== Calnexin homolog (cal1), Schizosaccharomyces pombe ==

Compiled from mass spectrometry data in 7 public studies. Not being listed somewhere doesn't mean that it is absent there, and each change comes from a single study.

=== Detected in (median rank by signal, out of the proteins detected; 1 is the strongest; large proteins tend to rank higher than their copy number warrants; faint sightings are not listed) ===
* cultured cells | rank 200 of 1800 (4 studies, 34 to 260)

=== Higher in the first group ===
* Schizosaccharomyces pombe whole-cell lysates | phosphate-free medium for 12 h vs before starvation | 1.4-fold
* Schizosaccharomyces pombe whole-cell lysates | phosphate-free medium for 24 h vs before starvation | 1.4-fold
* culture medium of Schizosaccharomyces pombe cells grown in defined synthetic medium for 12 h | phosphate starvation for 12 h vs phosphate-replete medium | 4.6-fold (n=3)

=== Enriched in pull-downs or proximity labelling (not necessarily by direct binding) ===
* anti-GFP pull-downs from Schizosaccharomyces pombe cells | Epe1-GFP pull-down vs untagged control | 2.4-fold (n=3)